# Oryza sativa OsJ_34487 Barwin domain-containing protein [A3CCY6]

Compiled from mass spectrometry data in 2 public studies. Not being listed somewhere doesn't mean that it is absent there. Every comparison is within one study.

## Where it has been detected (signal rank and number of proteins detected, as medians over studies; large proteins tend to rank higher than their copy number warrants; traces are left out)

- leaf [no. 1500 of 7700 (2 studies, 1400 to 1500)]
- seed [no. 2200 of 6000 (1 study)]

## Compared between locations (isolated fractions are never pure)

- seed vs leaf — Oryza sativa — 1.8-fold lower (n=3)